## At3g51140 DnaJ (DUF3353), Arabidopsis thaliana

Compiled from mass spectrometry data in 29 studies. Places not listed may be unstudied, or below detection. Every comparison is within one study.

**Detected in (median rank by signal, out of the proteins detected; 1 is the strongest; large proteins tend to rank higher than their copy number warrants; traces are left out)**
• rosette [no. 1300 of 4600 (2 studies)]
• shoot [no. 1700 of 6000 (3 studies, 270 to 2000)]
• whole plant [no. 1800 of 4900 (3 studies, 1700 to 2300)]
• seed [no. 2400 of 7800 (1 study)]
• seedling [no. 2000 of 4700 (11 studies, middle half 1800 to 2600)]
• leaf [no. 1900 of 3700 (3 studies, 1700 to 2700)]
• leaf epidermis (Arabidopsis thaliana with Fusarium graminearum) [no. 2100 of 3600 (1 study)]
• cell suspension culture [no. 2800 of 4800 (1 study)]
• leaf epidermis [no. 2500 of 3700 (1 study)]

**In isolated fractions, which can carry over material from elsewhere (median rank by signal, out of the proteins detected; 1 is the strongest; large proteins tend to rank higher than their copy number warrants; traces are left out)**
• inflorescence, nuclei-enriched extract [no. 730 of 3200 (1 study)]
• shoot, thylakoids [no. 660 of 2600 (1 study)]
• chloroplasts [no. 1000 of 3700 (1 study)]
• seed, polysomes [no. 1600 of 6400 (1 study)]

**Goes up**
• 96 h white light vs 0 h (etiolated) [whole seedlings of Arabidopsis thaliana Col-0 grown 3 days in the dark]: 1.5× (n=3)

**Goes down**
• nitrogen starvation vs control with nitrogen [Arabidopsis thaliana Col-0 plants]: 3.2× (n=4)
• nitrogen starvation vs control with nitrogen, in atg5 knockout [Arabidopsis thaliana plants]: 2.6× (n=4)
• nitrogen starvation vs control with nitrogen, in atg7 knockout [Arabidopsis thaliana plants]: 2.7× (n=4)
• nitrogen starvation vs control with nitrogen, in atg8 nine-gene mutant [Arabidopsis thaliana plants]: 2.2× (n=4)

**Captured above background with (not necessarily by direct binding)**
• ACINUS ΔRSB-TurboID pull-down vs YFP-TurboID control [streptavidin pull-downs from biotin-treated Arabidopsis thaliana seedlings expressing TurboID fusions]: 2.2× (n=3)